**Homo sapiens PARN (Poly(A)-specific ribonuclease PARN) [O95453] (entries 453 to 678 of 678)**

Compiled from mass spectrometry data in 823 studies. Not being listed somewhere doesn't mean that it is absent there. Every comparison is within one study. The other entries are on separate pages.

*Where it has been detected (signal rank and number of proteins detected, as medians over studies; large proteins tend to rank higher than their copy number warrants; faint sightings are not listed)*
DU145 cells  rank 3400 of 6200 (2 studies, 3300 to 3500)
skin fibroblasts  rank 2900 of 4500 (4 studies, 2300 to 3700)
lentoid bodies  rank 4000 of 8700 (1 study)
liver  rank 3200 of 5600 (4 studies, 2800 to 3600)
MEG-01 cells  rank 3700 of 7300 (2 studies, 3100 to 4300)
liver metastasis  rank 3700 of 7000 (1 study)
NIH:OVCAR-3 cells  rank 3100 of 4900 (1 study)
placenta barrier model  rank 3700 of 7000 (1 study)
endothelial colony forming cells  rank 4000 of 8300 (1 study)
CD4+ CAR-T cells  rank 3200 of 5100 (1 study)
dermal fibroblasts  rank 3400 of 5900 (5 studies, 1200 to 5200)
exocrine pancreas parenchyma  rank 3400 of 5900 (1 study)
CD8+ CAR-T cells  rank 3600 of 6400 (1 study)
enteroids  rank 3500 of 6300 (1 study)
blastocyst  rank 3400 of 5800 (1 study)
KURAMOCHI cells  rank 3200 of 5100 (1 study)
iPSC-derived myoblasts  rank 3400 of 5700 (1 study)
skin organoid epidermis  rank 3800 of 7100 (1 study)
microglia  rank 3900 of 7200 (1 study)
umbilical vein endothelial cells  rank 3600 of 6200 (2 studies, 3500 to 3800)
AC16 cells  rank 3700 of 6500 (2 studies, 3500 to 4000)
iPSC-derived astrocytes  rank 3900 of 6800 (4 studies, 3100 to 4500)
exocrine pancreas  rank 3600 of 5800 (2 studies, 2600 to 4600)
2-cell embryo  rank 3700 of 6100 (1 study)
pancreatic stroma  rank 3400 of 5300 (1 study)
cerebral organoids  rank 3800 of 6500 (6 studies, 2400 to 4800)
dentate gyrus  rank 3400 of 4900 (1 study)
CD4+CCR6+ T cells  rank 3400 of 5000 (1 study)
medulloblastoma  rank 4300 of 7700 (2 studies, 3800 to 4800)
kidney  rank 3900 of 6400 (1 study)
VCaP cells  rank 3900 of 6300 (2 studies, 3700 to 4100)
liver spheroids  rank 3800 of 5900 (1 study)
cultured adipocytes  rank 3800 of 6000 (1 study)
EGI-1 cells  rank 3800 of 5800 (1 study)
granulosa cells  rank 3800 of 5700 (1 study)
bronchial epithelial cells  rank 3700 of 5500 (1 study)
pelvis  rank 3700 of 5400 (1 study)
hepatocytes  rank 3700 of 5200 (1 study)
synovial fibroblasts  rank 3900 of 6000 (1 study)
adrenal gland  rank 4200 of 6900 (2 studies, 3800 to 4700)
colon goblet cells  rank 4200 of 6800 (1 study)
jejunal enteroids  rank 4200 of 6700 (1 study)
intestinal epithelial cell monolayers  rank 3800 of 5500 (1 study)
HUVEC-CS cells  rank 4000 of 5900 (1 study)
bone marrow mesenchymal stromal cells  rank 4000 of 5800 (1 study)
medulloblastoma tumor  rank 4800 of 8300 (1 study)
telencephalic organoids  rank 4100 of 5900 (1 study)
intestinal organoid monolayers (Homo sapiens with microbial community)  rank 4300 of 6300 (1 study)
iPSC-derived dopaminergic neurons  rank 5100 of 8800 (1 study)
prostate cancer organoids  rank 4700 of 7100 (1 study)
kidney tubulointerstitium  rank 4700 of 6800 (1 study)
prefrontal cortex  rank 5700 of 8500 (1 study)

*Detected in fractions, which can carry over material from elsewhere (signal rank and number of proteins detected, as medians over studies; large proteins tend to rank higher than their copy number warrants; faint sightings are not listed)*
HEK293 cells, chromatin  rank 360 of 4500 (1 study)
HCT116 cells, nucleoli  rank 180 of 970 (1 study)
Huh7 cells, nucleus  rank 500 of 4200 (1 study)
RPE1 cells, chromatin  rank 580 of 4600 (1 study)
16HBE14o- cells, microvesicles  rank 550 of 3800 (1 study)
fibroblasts, nucleus  rank 780 of 6600 (1 study)
fibroblasts, nucleus (Homo sapiens with Murine respirovirus)  rank 810 of 6600 (1 study)
naive pluripotent stem cells, chromatin  rank 800 of 5600 (1 study)
U2OS cells, chromatin  rank 730 of 3600 (2 studies, 640 to 830)
LS1034 cells, culture medium  rank 960 of 5700 (1 study)
SU-DHL-5 cells, chromatin  rank 770 of 3400 (1 study)
16HBE14o- cells, microvesicles (Homo sapiens with Mycobacteroides abscessus)  rank 950 of 4500 (1 study)
foreskin fibroblasts, nucleus  rank 940 of 4500 (1 study)
HEK293 cells, Sarkosyl-soluble fraction  rank 940 of 3300 (1 study)
H1299 cells, nuclear inclusions  rank 990 of 3300 (1 study)
K562 cells, NP-40-soluble fraction  rank 1500 of 5400 (1 study)

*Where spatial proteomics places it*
nucleus  U2OS cells, NCI-H1568 cells, NCI-H1975 cells, NCI-H2009 cells, Flp-In 293 cells, SGBS preadipocytes, HCT116 cells
nucleus, including speckles  HCC827 cells, MCF7 cells, U251 cells

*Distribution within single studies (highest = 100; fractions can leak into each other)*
T47D cells 100, MCF7 cells 79, HCC38 cells 76, CAL-51 cells 70, down to HCC1143 cells 51
HL-60 cells 100, SD-1 cells 92, EOL-1 cells 66, ML-2 cells 66, down to KG-1a cells 33
A375 cells 100, G-361 cells 59, SK-MEL-3 cells 55, SK-MEL-1 cells 47, down to RPMI-7951 cells 41
KYSE-270 cells 100, SU.86.86 cells 84, TT cells 35, COR-L24 cells 28
induced pluripotent stem cells 100, iPSC-derived endothelial cells 28, HUVEC 24
HCT116 cells 100, HEK293T cells 64, RPE1 cells 58, U2OS cells 39
HepG2 cells 100, PLC/PRF/5 cells 69, HLF cells 66, SNU-182 cells 58, down to HLE cells 34
SK-MEL-2 cells 100, NCI-H2030 cells 97, Jurkat cells 74, A431 cells 71, down to LPS141 cells 36
AsPC-1 cells 100, PANC-1 cells 74, MIA PaCa-2 cells 56, SW1990 cells 44, down to HPAC cells 23
IGROV1 cells 100, ES-2 cells 96, JHOC-5 cells 72, A2780 cells 72, down to CaOV3 cells 38

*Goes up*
EBV infection (4 days) vs uninfected — primary B cells isolated from human peripheral blood and cultured — 1.5x (n=3)
EBV infection (7 days) vs uninfected — primary B cells isolated from human peripheral blood and cultured — 1.4x (n=3)
EBV infection (28 days) vs uninfected — primary B cells isolated from human peripheral blood and cultured — 1.3x (n=3)
triple-negative breast tumor vs matched adjacent non-tumor tissue — surgically resected breast tissue from patients with triple-negative breast cancer — 1.8x (n=9)
narciclasine (24 h) vs DMSO — human HMC3 microglial cells — 1.6x (n=3)
iPSC 201B7 vs parental dermal fibroblasts — human induced pluripotent stem cells 201B7 vs human dermal fibroblasts HDF1388 in culture — 2.9x (n=3)
pro-fibrotic conditions (no bFGF, higher seeding density) vs control (bFGF) — decellularized extracellular matrix deposited by iPSC-derived cardiac fibroblasts — 2x (n=3)
chronic BRAF-inhibitor resistant vs parental, both DMSO-treated — human K029A melanoma cells — 1.5x (n=3)
PUM2 siRNA vs non-targeting siRNA — human KGN granulosa tumor cells — 1.6x (n=3)
hepatocellular carcinoma tumor vs adjacent non-tumor tissue — liver tissue from patients with hepatocellular carcinoma — 2.7x (n=124)
IGF1 supplementation vs none, day 3 of differentiation — primary human myotubes differentiated in culture from skeletal muscle myoblasts in serum-free medium — 3.7x (n=4)
IGF1 supplementation vs none, day 5 of differentiation — primary human myotubes differentiated in culture from skeletal muscle myoblasts in serum-free medium — 1.6x (n=4)
day 10 vs day 1 of differentiation, without IGF1 — primary human myotubes differentiated in culture from skeletal muscle myoblasts in serum-free medium — 23x (n=4)
day 10 vs day 1 of differentiation, with IGF1 — primary human myotubes differentiated in culture from skeletal muscle myoblasts in serum-free medium — 44x (n=4)
signet ring carcinoma cells vs non-cancerous epithelial cells — laser-microdissected cells from formalin-fixed prostate tissue of a patient with signet ring cell carcinoma — 1.8x (n=3)
MZ1-resistant vs parental — human SUM159 breast cancer cells — 3.8x (n=4)
SW620 vs SW480 cells — human SW620 colorectal adenocarcinoma cells vs human SW480 colorectal adenocarcinoma cells — 1.4x (n=3)
etoposide-resistant WERI-ETOR vs parental WERI-RB1 — human WERI-RB1 retinoblastoma cells — 1.6x (n=5)

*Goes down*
PRDX6 knockdown vs control siRNA — human A549 lung carcinoma cells — 1.7x (n=3)
24 h after induction vs uninduced, both DMSO vehicle — chromatin fraction of human BLaER1 cells — 2.1x (n=3)
day 25 vs day 0 of differentiation — human cerebral organoids derived from stem cells — 1.7x (n=4)
day 43 vs day 0 of differentiation — human cerebral organoids derived from stem cells — 2.1x (n=4)
day 70 vs day 0 of differentiation — human cerebral organoids derived from stem cells — 2.5x (n=4)
day 120 vs day 0 of differentiation — human cerebral organoids derived from stem cells — 2.4x (n=4)
cortical organoids (IDMA medium) vs undifferentiated iPSCs — 10-week cortical organoids differentiated from human induced pluripotent stem cells vs human induced pluripotent stem cells (UCLiOO017-A-1 line) — 17x (n=3)
cortical organoids (BrainPhys medium) vs undifferentiated iPSCs — 10-week cortical organoids differentiated from human induced pluripotent stem cells vs human induced pluripotent stem cells (UCLiOO017-A-1 line) — 35x (n=3)
chronic heat stress 39 °C for 4 days vs 37 °C, wild type — human HEK293T cells — 1.6x (n=3)
chronic heat stress 39 °C for 4 days vs 37 °C, Hsp90α knockout — human HEK293T cells — 1.6x (n=3)
MG132 vs DMSO in complete medium — human HEK293T cells — 2.1x (n=4)
MG132 vs DMSO in cysteine-free medium — human HEK293T cells — 2.1x (n=4)
miR-940 overexpression vs control pre-miR transfection — human HT-1080 fibrosarcoma cells — 3.8x (n=4)
PSTK knockout vs wild type, both treated with BSO — human HT-1080 cells — 2.4x (n=5)
ionizing radiation-induced senescence vs proliferating cells — human hTERT RPE-1 retinal pigment epithelial cells — 1.6x (n=4)
Ngn2-induced neurons (18 days) vs hiPSCs — human hiPSC-derived Ngn2-induced neurons vs human hiPSCs — 3.8x (n=2)
day 7 of neuronal induction vs undifferentiated iPSCs — human iPSC-derived cells carrying doxycycline-inducible NGN2, cultured feeder-free — 1.8x (n=3)
day 14 of neuronal induction vs undifferentiated iPSCs — human iPSC-derived cells carrying doxycycline-inducible NGN2, cultured feeder-free — 1.9x (n=3)
iPSC-derived endothelial cells (day 21) vs undifferentiated iPSCs — human iPSC-derived endothelial cells vs human induced pluripotent stem cells — 3.1x (n=3)
day 17 of differentiation vs day 0 — human induced pluripotent stem cells differentiated into keratinocytes in culture — 2x (n=5)
day 7 of neuronal differentiation vs undifferentiated iPSCs — human KOLF2.1J iPSCs differentiated into neurons in culture — 3.1x (n=5)
day 10 of neuronal differentiation vs undifferentiated iPSCs — human KOLF2.1J iPSCs differentiated into neurons in culture — 4.9x (n=5)
day 14 of neuronal differentiation vs undifferentiated iPSCs — human KOLF2.1J iPSCs differentiated into neurons in culture — 5.7x (n=5)
day 21 of neuronal differentiation vs undifferentiated iPSCs — human KOLF2.1J iPSCs differentiated into neurons in culture — 6.6x (n=5)
day 28 of neuronal differentiation vs undifferentiated iPSCs — human KOLF2.1J iPSCs differentiated into neurons in culture — 4.8x (n=5)
day 11 of differentiation vs day 0 iPSCs — human Ff-I01 iPSCs differentiated into hepatocyte-like cells in 2D culture — 1.7x (n=3)
day 13 of differentiation vs day 0 iPSCs — human Ff-I01 iPSCs differentiated into hepatocyte-like cells in 2D culture — 2x (n=3)
day 17 of differentiation vs day 0 iPSCs — human Ff-I01 iPSCs differentiated into hepatocyte-like cells in 2D culture — 4.2x (n=2)
day 21 of differentiation vs day 0 iPSCs — human Ff-I01 iPSCs differentiated into hepatocyte-like cells in 2D culture — 3.4x (n=3)
basal-out suspension culture vs Matrigel culture, both in differentiation medium for 6 days — human jejunal enteroids derived from adult stem cells — 4.9x (n=4)
imatinib-resistant ImR vs parental K562, both drug-free — human K562 chronic myeloid leukemia cells and their imatinib-resistant derivative ImR — 1.4x (n=4)
day 15 of differentiation vs day 0, wild type — human LUHMES cells differentiated towards neurons in culture — 2.9x (n=3)
palbociclib (7 days) vs DMSO, in serum-containing medium — human MDA-MB-231 breast cancer cells — 1.4x (n=2)
palbociclib (7 days) vs DMSO, serum-free medium for the last 24 h — human MDA-MB-231 breast cancer cells — 1.4x (n=3)
CPYPP (10 µM, 24 h) vs untreated — human MDA-MB-435 cells — 3.8x (n=2)
IGF1 supplementation vs none, day 1 of differentiation — primary human myotubes differentiated in culture from skeletal muscle myoblasts in serum-free medium — 1.6x (n=4)
day 21 neural stem cells vs day 0 iPSCs — 3D neural stem cell spheroids derived from human SBAD2 iPSCs by neural induction vs human SBAD2 induced pluripotent stem cells — 1.6x (n=5)
wheldone (1 µM, 24 h) vs DMSO — human OV231 ovarian cancer cells — 1.8x (n=3)
RMC-7977 (168 h) vs DMSO — human PANC-1 pancreatic cancer cells — 1.5x (n=3)
5 uM brequinar (7 days) vs DMSO — human PaTu-8902 pancreatic cancer cells — 1.3x (n=3)
5 uM brequinar (24 h) vs DMSO — human PaTu-8988T pancreatic cancer cells — 1.4x (n=3)
PC3 prostate cancer cells vs benign RWPE-1 cells, both in MEM — human PC3 prostate cancer cells vs human RWPE-1 benign prostate epithelial cells — 1.7x (n=3)
hypoxia (1% O2, 24 h) vs normoxia (20% O2, 24 h) — primary proximal tubular epithelial cells cultured from human kidney — 1.6x (n=3)
day 8 vs day 0 of neuronal induction, 2D culture — human ReNcell neural stem cells differentiated into neurons — 1.7x (n=2)
day 18 vs day 0 of neuronal induction, 2D culture — human ReNcell neural stem cells differentiated into neurons — 1.5x (n=2)
palbociclib alone (enlarged) vs palbociclib plus Torin1 for 6 days — human RPE1 cells arrested in G1 with palbociclib — 1.4x (n=3)
oxaliplatin vs untreated, both with OGT knockdown — human SW620 colorectal cancer cells — quantified only in siOGT (n=3)
reconditioning with whole blood vs decellularized — tissue-engineered human veins — 2.3x (n=15)
aging vs control — human WI-38 fibroblast cells — 1.9x

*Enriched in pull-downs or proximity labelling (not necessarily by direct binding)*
BRD9-TurboID vs mCherry-TurboID control — streptavidin pull-downs of biotinylated proteins from human A549 cells expressing BRD9-TurboID vs streptavidin pull-downs of biotinylated proteins from human A549 cells expressing mCherry-TurboID — 4x (n=3)
His-VAPA pull-down vs His-GFP alone — His-tag pull-downs from cultured human cells — 3.4x (n=4)
BirA-ADAR1 p110 vs BirA-GFP, both poly(I:C) treated — BioID proximity-labeling pull-downs from human Flp-In T-REx 293 cells — quantified only in p110 poly(I:C) (n=3)
RBM42-APEX2 pull-down vs parental control without APEX2, both etoposide-treated — streptavidin pull-downs of biotinylated nuclear proteins from human HCT116 cells — quantified only in RBM42-APEX2 etoposide (n=3)
UTP4-GFP pull-down vs control — anti-GFP pull-downs from human HCT116 cells — 5.5x (n=3)
TSR1-GFP pull-down vs untagged control — anti-GFP pull-downs from human HCT116 cells — 2.4x (n=3)
PES1-GFP pull-down vs untagged control — anti-GFP pull-downs from human HCT116 cells — 6.4x (n=5)
wild-type FUBI-eS30-StHA pull-down vs HASt-GFP pull-down — StrepTactin pull-downs from human HEK293 Flp-In T-REx cells — quantified only in FUBI-eS30 WT (n=3)
G73,74A FUBI-eS30-StHA pull-down vs HASt-GFP pull-down — StrepTactin pull-downs from human HEK293 Flp-In T-REx cells — quantified only in G73,74A mutant (n=3)
G74V FUBI-eS30-StHA pull-down vs HASt-GFP pull-down — StrepTactin pull-downs from human HEK293 Flp-In T-REx cells — quantified only in G74V mutant (n=3)
nsp1-BioID2 pull-down vs BioID2-HA control pull-down — streptavidin pull-downs of biotinylated proteins from human HEK293 cells expressing BioID2 fusions — 3.8x (n=2)
tLT330-BirA*Flag pull-down vs BirA*Flag alone — streptavidin pull-downs from human HEK293 cells — 3.6x (n=3)
GFP-TRIB3 pull-down vs GFP alone — anti-GFP pull-downs from human HEK293T cells transiently expressing GFP-fusion proteins — 45x (n=3)
GFP-TRIB3 C-terminal deletion pull-down vs GFP alone — anti-GFP pull-downs from human HEK293T cells transiently expressing GFP-fusion proteins — 66x (n=3)
RPS18-9xFLAG pull-down vs parental HEK293T pull-down — anti-FLAG pull-downs from human HEK293T cells — quantified only in RPS18 bait (n=4)
ERα pull-down vs IgG control, wild-type ERα vehicle — anti-ERα RIME pull-downs from human HepG2 cells stably expressing wild-type ERα vs IgG control RIME pull-downs from human HepG2 cells stably expressing ERα — quantified only in WT vehicle (n=2)
anti-ER pull-down vs rabbit IgG, both Nutlin-treated — RIME pull-downs from human MCF7 cells — 57x (n=4)
5' cap0 ssRNA vs 5' hydroxyl ssRNA — nucleic acid affinity pull-downs from lysates of human THP-1 cells — quantified only in ssRNA-CAP0 (n=3)
5' cap0 dsRNA vs 5' hydroxyl dsRNA — nucleic acid affinity pull-downs from lysates of human THP-1 cells — 5300x (n=4)
TurboID-TAp53β pull-down vs TurboID alone — streptavidin pull-downs from human U2OS Flp-In T-REx cells expressing TurboID fusions, induced with tetracycline for 24 h — quantified only in TAp53β (n=3)

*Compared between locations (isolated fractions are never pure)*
embryonal carcinoma cells vs foreskin fibroblasts — Homo sapiens — quantified only in EC cells (n=3)
blood outgrowth endothelial cells vs umbilical vein endothelial cells, both untreated — Homo sapiens — 1.5x lower (n=3)
nucleus vs cytosol, resting cells — Homo sapiens CD4+ T cells — 2.8x higher (n=3)
nucleus vs cytoplasm in mock-infected cells — Homo sapiens cultured cells — 38x higher (n=4)
foreskin fibroblasts vs H9 embryonic stem cells — Homo sapiens — 1.3x lower (n=3)
nuclear vs cytoplasmic fraction, mock-infected — Homo sapiens foreskin fibroblasts — 13x higher (n=3)
HCT116 vs HCT15 cells, both with BSA vehicle — Homo sapiens — 1.6x higher (n=6)
nuclear fraction vs cytoplasmic fraction — Homo sapiens HEK293F cells — 4.4x higher (n=4)
HepG2 cells vs PH5CH hepatocytes — Homo sapiens — 2x higher (n=3)
HUVECs vs iPSCs — Homo sapiens — 3.8x lower (n=3)
CD44-negative GLAST-negative oligodendrocyte-like cells vs CD44-positive GLAST-positive astrocyte-like cells — sorted cells of the IDH1-mutant astrocytoma-derived line LGG275 after growth factor withdrawal — 1.6x higher (n=3)
liver sinusoidal endothelial cells vs hepatocytes — Homo sapiens — 2.5x higher (n=3)

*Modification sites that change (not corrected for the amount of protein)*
K499 acetylation (O95453): MS-275 (3 µM, 24 h) vs untreated — human HAP1 cells — 1.6x higher (n=3)
S163 phosphorylation (O95453): calcium ionophore-derived EVs (30 min) vs PBS — human HMEC-1 microvascular endothelial cells — 1.8x higher (n=3)
S163 phosphorylation (O95453): vvDD-IL2 vaccinia virus infection vs mock — human PANC-1 pancreatic carcinoma cells — 1.6x lower (n=4)
S163 phosphorylation (O95453): 4 days vs 0 min of differentiation — human pluripotent stem cells differentiating into cerebral organoids — 1.5x lower (n=4)
S163 phosphorylation (O95453): 8 days vs 0 min of differentiation — human pluripotent stem cells differentiating into cerebral organoids — 1.6x lower (n=4)
S557 phosphorylation (O95453): RICTOR shRNA vs scrambled shRNA, both not irradiated — human ACHN kidney cancer cells with RICTOR shRNA vs human ACHN kidney cancer cells with scrambled shRNA — 2.6x higher (n=4)
S557 phosphorylation (O95453): 10% serum (10 min) vs untreated — human cardiac myocytes (HCM) in culture — 2.2x higher (n=4)
S557 phosphorylation (O95453): 10% serum (10 min) vs untreated — human DLD-1 cells — 2.9x higher (n=4)
S557 phosphorylation (O95453): orthochromatic stage vs polychromatophilic stage — FACS-sorted erythroid cells from in vitro differentiation of human CD34+ hematopoietic stem and progenitor cells — 2.3x lower (n=4)
S557 phosphorylation (O95453): 10% serum (10 min) vs untreated — human HaCaT cells — 3.2x higher (n=4)
S557 phosphorylation (O95453): Salmonella infection (30 min) vs uninfected — human HCT116 cells — 4.1x higher (n=3)
S557 phosphorylation (O95453): Salmonella infection (2 h) vs uninfected — human HCT116 cells — 1.8x higher (n=3)
S557 phosphorylation (O95453): Salmonella infection for 2 h vs 30 min — human HCT116 cells — 2.3x lower (n=3)
S557 phosphorylation (O95453): 10% serum (10 min) vs untreated — human HepG2 cells — 1.5x higher (n=4)
S557 phosphorylation (O95453): monkeypox virus infection (12 h) vs mock — human foreskin fibroblast HFF-1 cells — 2x higher (n=5)
S557 phosphorylation (O95453): monkeypox virus infection (24 h) vs mock — human foreskin fibroblast HFF-1 cells — 2x higher (n=5)
S557 phosphorylation (O95453): activation for 18 h vs unstimulated — human Jurkat T cells — 2.2x lower (n=3)
S557 phosphorylation (O95453): 10% serum (10 min) vs untreated — human MIA PaCa-2 cells — 1.5x higher (n=4)
S557 phosphorylation (O95453): 10% serum (10 min) vs untreated — human ML-1 cells — 3.4x higher (n=4)
S557 phosphorylation (O95453): vvDD-IL2 vaccinia virus infection vs mock — human PANC-1 pancreatic carcinoma cells — 1.6x higher (n=4)
S557 phosphorylation (O95453): USP7 inhibitor (2 h) vs untreated — human retinal pigment epithelial cells — 1.3x higher (n=3)
S557 phosphorylation (O95453): okadaic acid vs untreated — human retinal pigment epithelial cells — 1.9x higher (n=3)
S557 phosphorylation (O95453): DYRK1A(WT)-SFB overexpression vs parental — human RPE-1 retinal pigment epithelial cells — 2.3x lower (n=4)
S557 phosphorylation (O95453): kinase-dead DYRK1A(K188R)-SFB vs wild-type DYRK1A-SFB overexpression — human RPE-1 retinal pigment epithelial cells — 1.8x higher (n=4)
S557 phosphorylation (O95453): SCF (8 min) vs untreated — human skin-derived mast cells cultured from skin — 3.5x higher (n=3)
S557 phosphorylation (O95453): LB-100 (4 µM, 12 h) vs untreated — human SW-480 colorectal adenocarcinoma cells — 2.3x higher (n=4)
S557 phosphorylation (O95453): hypertonic shock for 5 min vs untreated control — human WTC11 induced pluripotent stem cells in pluripotency medium — 6.2x higher (n=4)
S587 phosphorylation (O95453): MRTX1257 (24 h) vs DMSO — human NCI-H358 lung cancer cells — 1.6x higher (n=4)
S619 phosphorylation (O95453): monkeypox virus infection (24 h) vs mock — human foreskin fibroblast HFF-1 cells — 1.6x lower (n=5)
S619 phosphorylation (O95453): okadaic acid vs untreated — human retinal pigment epithelial cells — 1.5x lower (n=3)
S619 phosphorylation (O95453): DYRK1B-SFB overexpression (doxycycline, 36 h) vs DYRK1B control line — human RPE1 epithelial cells — 1.4x lower (n=2)
S619 phosphorylation (O95453): differentiated adipocytes (solvent) vs preadipocytes — differentiated human SGBS adipocytes at day 12 vs human SGBS preadipocytes — 1.9x higher (n=4)
S619 phosphorylation (O95453): 8 days vs 0 min of differentiation — human pluripotent stem cells differentiating into cerebral organoids — 1.3x lower (n=4)
S623 phosphorylation (O95453): monkeypox virus infection (24 h) vs mock — human foreskin fibroblast HFF-1 cells — 1.7x lower (n=5)
S623 phosphorylation (O95453): activation for 6 h vs unstimulated — human Jurkat T cells — 1.6x lower (n=3)
S623 phosphorylation (O95453): USP7 inhibitor (2 h) vs untreated — human retinal pigment epithelial cells — 1.6x higher (n=3)
S623 phosphorylation (O95453): USP7 inhibitor (4 h) vs untreated — human retinal pigment epithelial cells — 2.2x higher (n=2)
S623 phosphorylation (O95453): okadaic acid vs untreated — human retinal pigment epithelial cells — 2.3x higher (n=3)
S623 phosphorylation (O95453): DYRK1A(WT)-SFB overexpression vs parental — human RPE-1 retinal pigment epithelial cells — 1.4x lower (n=4)
S623 phosphorylation (O95453): 10 µM ALGERNON (72 h) vs untreated — human U251 glioblastoma cells — 1.6x lower (n=4)
S628 phosphorylation (O95453): copanlisib plus subasumstat (24 h) vs vehicle control (24 h) — human pancreatic ductal adenocarcinoma cells — 2x higher (n=3)
T341 phosphorylation (O95453): copanlisib plus subasumstat (24 h) vs vehicle control (24 h) — human pancreatic ductal adenocarcinoma cells — 1.9x higher (n=3)
T589 phosphorylation (O95453): MRTX1257 (24 h) vs DMSO — human SW837 colorectal cancer cells — 1.4x higher (n=4)
T631 phosphorylation (O95453): brigatinib (2.5 µM, 24 h) vs untreated — human OVCAR-8 ovarian cancer cells — 1.5x higher (n=3)
T631 phosphorylation (O95453): copanlisib plus subasumstat (24 h) vs vehicle control (24 h) — human pancreatic ductal adenocarcinoma cells — 1.9x higher (n=3)
Y161 phosphorylation (O95453): 10% serum (10 min) vs untreated — human HaCaT cells — 4.8x higher (n=4)